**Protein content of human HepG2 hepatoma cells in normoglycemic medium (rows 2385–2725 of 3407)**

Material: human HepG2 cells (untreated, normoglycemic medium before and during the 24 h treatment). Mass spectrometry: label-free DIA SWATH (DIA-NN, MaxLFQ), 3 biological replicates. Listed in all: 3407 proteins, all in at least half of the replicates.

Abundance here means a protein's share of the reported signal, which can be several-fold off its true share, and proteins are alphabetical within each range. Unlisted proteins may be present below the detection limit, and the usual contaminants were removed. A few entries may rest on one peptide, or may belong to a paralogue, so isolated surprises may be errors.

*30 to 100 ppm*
ATP-binding cassette sub-family C member 2 (ABCC2); ATP-binding cassette sub-family F member 2 (ABCF2); Actin-binding LIM protein 1 (ABLIM1); Activator of basal transcription 1 (ABT1); Apoptotic chromatin condensation inducer in the nucleus (ACIN1); Acyl-coenzyme A thioesterase 2, mitochondrial (ACOT2); Lysosomal acid phosphatase (ACP2); Actin, alpha skeletal muscle (ACTA1); Actin, aortic smooth muscle (ACTA2); Disintegrin and metalloproteinase domain-containing protein 9 (ADAM9); GDP-Man:Man(3)GlcNAc(2)-PP-Dol alpha-1,2-mannosyltransferase (ALG11); Alpha-1,3/1,6-mannosyltransferase ALG2 (ALG2); Dolichyl pyrophosphate Glc1Man9GlcNAc2 alpha-1,3-glucosyltransferase (ALG8); Anaphase-promoting complex subunit 5 (ANAPC5); Ankyrin repeat domain-containing protein 35 (ANKRD35); Ankyrin repeat and SAM domain-containing protein 1A (ANKS1A); Amyloid beta precursor like protein 2 (APLP2); ADP-ribosylation factor 5 (ARF5); ADP-ribosylation factor GTPase-activating protein 3 (ARFGAP3); Arginase-2, mitochondrial (ARG2); ARHG; ADP-ribosylation factor-like protein 2-binding protein (ARL2BP); ADP-ribosylation factor-like protein 5B (ARL5B).
Armadillo repeat-containing protein 8 (ARMC8); Actin-related protein 2/3 complex subunit 5 (ARPC5); Activating signal cointegrator 1 complex subunit 1 (ASCC1); Set1/Ash2 histone methyltransferase complex subunit ASH2 (ASH2L); ATPase family AAA domain-containing protein 2 (ATAD2); Ubiquitin-like-conjugating enzyme ATG3 (ATG3); Beta-1,4-galactosyltransferase 7 (B4GALT7); B-cell CLL/lymphoma 7 protein family member C (BCL7C); Dual E2 ubiquitin-conjugating enzyme/E3 ubiquitin-protein ligase BIRC6 (BIRC6); Lys-63-specific deubiquitinase BRCC36 (BRCC3); Bone marrow stromal antigen 2 (BST2); BTBD14B; Ester hydrolase C11orf54 (C11orf54); C11orf58; C13orf1; C18orf55; Protein C19orf12 (C19orf12); C6orf11; Carbonic anhydrase 5A, mitochondrial (CA5A); Calpain-7 (CAPN7); Probable cysteine--tRNA ligase, mitochondrial (CARS2); Coiled-coil domain-containing protein 158 (CCDC158); Coiled-coil domain-containing protein 6 (CCDC6).
Cell division cycle protein 23 homolog (CDC23); Pre-mRNA-processing factor 17 (CDC40); CUB domain-containing protein 1 (CDCP1); Cadherin-2 (CDH2); CDP-diacylglycerol--inositol 3-phosphatidyltransferase (CDIPT); Cyclin-dependent kinase 12 (CDK12); Cyclin-dependent kinase 2 (CDK2); Mitochondrial tRNA methylthiotransferase CDK5RAP1 (CDK5RAP1); Charged multivesicular body protein 4a (CHMP4A); Cytosolic iron-sulfur assembly component 2B (CIAO2B); Creatine kinase S-type, mitochondrial (CKMT2); N-acylneuraminate cytidylyltransferase (CMAS); COX assembly mitochondrial protein homolog (CMC1); CCR4-NOT transcription complex subunit 10 (CNOT10); CCR4-NOT transcription complex subunit 2 (CNOT2); Conserved oligomeric Golgi complex subunit 1 (COG1); Conserved oligomeric Golgi complex subunit 4 (COG4); Conserved oligomeric Golgi complex subunit 5 (COG5); COMM domain-containing protein 3 (COMMD3); Catechol O-methyltransferase domain-containing protein 1 (COMTD1); 2-methoxy-6-polyprenyl-1,4-benzoquinol methylase, mitochondrial (COQ5); Cyclic AMP-responsive element-binding protein 1 (CREB1); Protein disulfide isomerase CRELD1 (CRELD1).
Cytokine receptor-like factor 1 (CRLF1); Cleavage stimulation factor subunit 3 (CSTF3); Beta-catenin-interacting protein 1 (CTNNBIP1); Catenin delta-1 (CTNND1); Pre-mRNA-splicing factor CWC22 homolog (CWC22); CWF19-like protein 1 (CWF19L1); CXNG; Death domain-associated protein 6 (DAXX); Lariat debranching enzyme (DBR1); Dynactin subunit 4 (DCTN4); DCN1-like protein 1 (DCUN1D1); DCN1-like protein 5 (DCUN1D5); Probable ATP-dependent RNA helicase DDX56 (DDX56); Pre-mRNA-splicing factor ATP-dependent RNA helicase DHX16 (DHX16); Ras-related protein Rap-2 (DKFZp547A0616); RNA helicase (DKFZp547B159); procollagen-lysine 5-dioxygenase (DKFZp564O1822); Uncharacterized protein DKFZp686M19106 (DKFZp686M19106); MICOS complex subunit (DKFZp779P1227); Dematin (DMTN); Mitochondrial import inner membrane translocase subunit TIM14 (DNAJC19); DnaJ homolog subfamily C member 2 (DNAJC2); Dedicator of cytokinesis protein 7 (DOCK7).
Deoxyhypusine hydroxylase (DOHH); Dihydropyrimidinase-related protein 4 (DPYSL4); DTGCU2; Cytoplasmic dynein 1 intermediate chain 2 (DYNC1I2); Cytoplasmic dynein 1 light intermediate chain 1 (DYNC1LI1); Enhancer of mRNA-decapping protein 3 (EDC3); EF-hand domain-containing protein 1 (EFHC1); Translation initiation factor eIF2B subunit beta (EIF2B2); Translation initiation factor eIF2B subunit epsilon (EIF2B5); Eukaryotic translation initiation factor 2D (EIF2D); Eukaryotic translation initiation factor 3 subunit B (EIF3B); Protein 4.1 (EPB41); EPRS; ERO1-like protein beta (ERO1B); Espin (ESPN); Epithelial splicing regulatory protein 2 (ESRP2); Extended synaptotagmin-2 (ESYT2); FAS-associated factor 2 (FAF2); Protein FAM114A2 (FAM114A2); Protein FAM83D (FAM83D); FH1/FH2 domain-containing protein 1 (FHOD1); Pre-mRNA 3'-end-processing factor FIP1 (FIP1L1); FAD synthase (FLAD1).
Protein flightless-1 homolog (FLII); Ketosamine-3-kinase (FN3KRP); Formin-binding protein 4 (FNBP4); FXC1; Frataxin, mitochondrial (FXN); GA-binding protein alpha chain (GABPA); Growth arrest-specific protein 2 (GAS2); Transcriptional repressor p66-alpha (GATAD2A); GATD3B; Glycosyltransferase 8 domain-containing protein 1 (GLT8D1); Golgin subfamily A member 2 (GOLGA2); Golgi-associated PDZ and coiled-coil motif-containing protein (GOPC); Glycerol-3-phosphate dehydrogenase 1-like protein (GPD1L); Growth factor receptor-bound protein 7 (GRB7); Transcription initiation factor IIE subunit beta (GTF2E2); GTP-binding protein 10 (GTPBP10); Very-long-chain (3R)-3-hydroxyacyl-CoA dehydratase 2 (HACD2); 2-hydroxyacyl-CoA lyase 1 (HACL1); Histone acetyltransferase type B catalytic subunit (HAT1); hCG_1994636; hCG_2002731; 5'-deoxynucleotidase HDDC2 (HDDC2); SH3 domain-binding glutamic acid-rich-like protein (HEL-S-115).
HEL-S-41; HEL-S-61p; HEL164; Protein HGH1 homolog (HGH1); Hexokinase-1 (HK1); Heat shock 70 kDa protein 12B (HSPA12B); Interferon-induced protein with tetratricopeptide repeats 3 (IFIT3); Inositol monophosphatase 2 (IMPA2); Inositol polyphosphate 1-phosphatase (INPP1); Integrator complex subunit 13 (INTS13); Iron-responsive element-binding protein 2 (IREB2); ER lumen protein-retaining receptor 1 (KDELR1); Kinesin-like protein KIF13B (KIF13B); Kinesin-like protein KIF2A (KIF2A); Beta-klotho (KLB); Dolichyl-diphosphooligosaccharide--protein glycosyltransferase subunit KCP2 (KRTCAP2); Laminin subunit alpha-3 (LAMA3); Ragulator complex protein LAMTOR1 (LAMTOR1); La-related protein 4B (LARP4B); La-related protein 7 (LARP7); Lysocardiolipin acyltransferase 1 (LCLAT1); Leucine carboxyl methyltransferase 1 (LCMT1); Low-density lipoprotein receptor (LDLR).
Protein lin-7 homolog C (LIN7C); LLDBP; LLGL scribble cell polarity complex component 2 (LLGL2); VIP36-like protein (LMAN2L); LOC92689; Leucine-rich repeat and WD repeat-containing protein 1 (LRWD1); Lysophospholipase-like protein 1 (LYPLAL1); Lysosomal alpha-mannosidase (MAN2B1); Microtubule-associated protein 1B (MAP1B); Microtubule-associated protein 1S (MAP1S); MAP3K7IP1; Methylcrotonoyl-CoA carboxylase subunit alpha, mitochondrial (MCCC1); Molybdate-anion transporter (MFSD5); Glutathione S-transferase 3, mitochondrial (MGST3); Protein MON2 homolog (MON2); Multiple PDZ domain protein (MPDZ); DNA-3-methyladenine glycosylase (MPG); Mannose-6-phosphate isomerase (MPI); Mitochondrial inner membrane protein Mpv17 (MPV17); Large ribosomal subunit protein mL52 (MRPL52); Small ribosomal subunit protein uS15m (MRPS15); Small ribosomal subunit protein mS40 (MRPS18B); DNA mismatch repair protein Msh6 (MSH6).
Mitochondrial ribosome-associated GTPase 1 (MTG1); N-alpha-acetyltransferase 10 (NAA10); Alpha-N-acetylgalactosaminidase (NAGA); Asparaginyl-tRNA synthetase (NARS2); NCK-interacting protein with SH3 domain (NCKIPSD); ND5; NADH dehydrogenase [ubiquinone] 1 alpha subcomplex subunit 12 (NDUFA12); NADH dehydrogenase [ubiquinone] 1 beta subcomplex subunit 6 (NDUFB6); Nebulin (NEB); Serine/threonine-protein kinase Nek9 (NEK9); Nuclear transcription factor Y subunit gamma (NFYC); Neuroguidin (NGDN); Peptide-N(4)-(N-acetyl-beta-glucosaminyl)asparagine amidase (NGLY1); MKI67 FHA domain-interacting nucleolar phosphoprotein (NIFK); NIMP; Nucleoside diphosphate kinase 6 (NME6); Nucleolar protein 4-like (NOL4L); Nucleolar protein 14 (NOP14); NPC intracellular cholesterol transporter 1 (NPC1); Nuclear receptor-binding protein (NRBP1); Cytosolic purine 5'-nucleotidase (NT5C2); 5'-nucleotidase (NT5E); Endonuclease III-like protein 1 (NTHL1).
ADP-ribose pyrophosphatase, mitochondrial (NUDT9); Protein OS-9 (OS9); Oxysterol-binding protein 2 (OSBP2); Oxysterol-binding protein-related protein 10 (OSBPL10); Oxysterol-binding protein-related protein 2 (OSBPL2); Serine/threonine-protein kinase PAK 4 (PAK4); Protocadherin-15 (PCDH15); Na(+)/H(+) exchange regulatory cofactor NHE-RF3 (PDZK1); Peroxisomal biogenesis factor 19 (PEX19); PHD finger protein 14 (PHF14); Phosphatidylinositol 4-kinase type 2-beta (PI4K2B); GPI-anchor transamidase component PIGS (PIGS); Serine/threonine-protein kinase PLK1 (PLK1); Plexin-B2 (PLXNB2); Phosphomevalonate kinase (PMVK); Probable thioesterase PNKD (PNKD); Bifunctional polynucleotide phosphatase/kinase (PNKP); DNA-directed RNA polymerase II subunit RPB7 (POLR2G); DNA-directed RNA polymerase II subunit RPB9 (POLR2I); Ribonuclease P protein subunit p20 (POP7); Protein phosphatase 1F (PPM1F); Protoporphyrinogen oxidase (PPOX); Protein phosphatase inhibitor 2 (PPP1R2).
Serine/threonine-protein phosphatase 4 regulatory subunit 2 (PPP4R2); PC4 and SFRS1-interacting protein (PSIP1); Proteasome subunit beta type-9 (PSMB9); Protein tyrosine phosphatase type IVA 1 (PTP4A1); Phosphatidylglycerophosphatase and protein-tyrosine phosphatase 1 (PTPMT1); Peptidyl-tRNA hydrolase (PTRH1); Transcriptional activator protein Pur-alpha (PURA); Apoptosis-associated speck-like protein containing a CARD (PYCARD); Pyrroline-5-carboxylate reductase 2 (PYCR2); Glutamyl-tRNA(Gln) amidotransferase subunit A, mitochondrial (QRSL1); Ras-related protein Rab-11B (RAB11B); RAB2; Rab3 GTPase-activating protein catalytic subunit (RAB3GAP1); Rab-like protein 6 (RABL6); RNA guanine-N7 methyltransferase-activating subunit-like protein (RAMACL); Probable arginine--tRNA ligase, mitochondrial (RARS2); Pre-mRNA-splicing factor RBM22 (RBM22); RNA-binding protein 26 (RBM26); RNA-binding protein 28 (RBM28); RNA-binding protein 5 (RBM5); Transcription factor p65 (RELA); Reelin (RELN); Protein RER1 (RER1).
Raftlin (RFTN1); Protein XRP2 (RP2); Ribosome production factor 2 homolog (RPF2); Large ribosomal subunit protein uL15 (RPL27A); Ribonuclease P protein subunit p40 (RPP40); Ribosomal protein S6 kinase alpha-1 (RPS6KA1); RQCD1; Ras-related GTP-binding protein B (RRAGB); Ribosomal RNA processing protein 1 homolog A (RRP1); RRP12-like protein (RRP12); Ribosomal RNA processing protein 1 homolog B (RRP1B); RUTBC1; Protein S100-A10 (S100A10); SAC3 domain-containing protein 1 (SAC3D1); SAP30-binding protein (SAP30BP); Secretory carrier-associated membrane protein 3 (SCAMP3); SCRIB; Syntenin-1 (SDCBP); Succinate dehydrogenase assembly factor 2, mitochondrial (SDHAF2); Translocation protein SEC62 (SEC62); Pigment epithelium-derived factor (SERPINF1); Actin-histidine N-methyltransferase (SETD3); Splicing factor 3B subunit 2 (SF3B2).
Splicing factor 3B subunit 4 (SF3B4); N-sulphoglucosamine sulphohydrolase (SGSH); SH3 domain-binding protein 1 (SH3BP1); Endophilin-B2 (SH3GLB2); Organic cation/carnitine transporter 2 (SLC22A5); Solute carrier family 23 member 2 (SLC23A2); Long-chain fatty acid transport protein 4 (SLC27A4); Sodium-coupled neutral amino acid transporter 3 (SLC38A3); Zinc transporter SLC39A7 (SLC39A7); SWI/SNF complex subunit SMARCC1 (SMARCC1); Small integral membrane protein 1 (SMIM1); Sorting nexin-4 (SNX4); SPACIA1; C-Jun-amino-terminal kinase-interacting protein 4 (SPAG9); Spastin (SPAST); Osteopontin (SPP1); Protein sprouty homolog 4 (SPRY4); STE20/SPS1-related proline-alanine-rich protein kinase (STK39); Striatin (STRN); Striatin-3 (STRN3); Sulfite oxidase, mitochondrial (SUOX); Switch-associated protein 70 (SWAP70); Symplekin (SYMPK).
Transforming acidic coiled-coil-containing protein 3 (TACC3); Transcription initiation factor TFIID subunit 9 (TAF9); TBC1 domain family member 4 (TBC1D4); Telomere length regulation protein TEL2 homolog (TELO2); Transforming growth factor-beta-induced protein ig-h3 (TGFBI); THO complex subunit 1 (THOC1); Cytotoxic granule associated RNA binding protein TIA1 (TIA1); Transmembrane 9 superfamily member 1 (TM9SF1); Transmembrane protein 126A (TMEM126A); Transmembrane protein 9B (TMEM9B); Thioredoxin-related transmembrane protein 4 (TMX4); Transportin-3 (TNPO3); Tensin-3 (TNS3); Target of Myb1 membrane trafficking protein (TOM1); Torsin-1A (TOR1A); EKC/KEOPS complex subunit TP53RK (TP53RK); Trafficking protein particle complex subunit 4 (TRAPPC4); Transcription intermediary factor 1-alpha (TRIM24); E3 ubiquitin-protein ligase TRIM33 (TRIM33); tRNA (guanine(26)-N(2))-dimethyltransferase (TRMT1); tRNA methyltransferase 10 homolog C (TRMT10C); Hamartin (TSC1); tRNA-splicing endonuclease subunit Sen34 (TSEN34).
Translin-associated protein X (TSNAX); U5 small nuclear ribonucleoprotein TSSC4 (TSSC4); Tetratricopeptide repeat protein 27 (TTC27); Gamma-tubulin complex component 2 (TUBGCP2); Ubiquitin-conjugating enzyme E2 E3 (UBE2E3); Ubiquitin-protein ligase E3A (UBE3A); Uridine-cytidine kinase 2 (UCK2); E3 ubiquitin-protein ligase UHRF1 (UHRF1); Ubiquitin carboxyl-terminal hydrolase 15 (USP15); UDP-glucuronic acid decarboxylase 1 (UXS1); Vacuolar protein sorting-associated protein 26B (VPS26B); Vacuolar protein sorting-associated protein 33B (VPS33B); Vacuolar protein sorting-associated protein 4A (VPS4A); pre-mRNA 3' end processing protein WDR33 (WDR33); WD repeat-containing protein 70 (WDR70); YLP motif-containing protein 1 (YLPM1); YTH domain-containing protein 1 (YTHDC1); ZADH2; ZUBR1.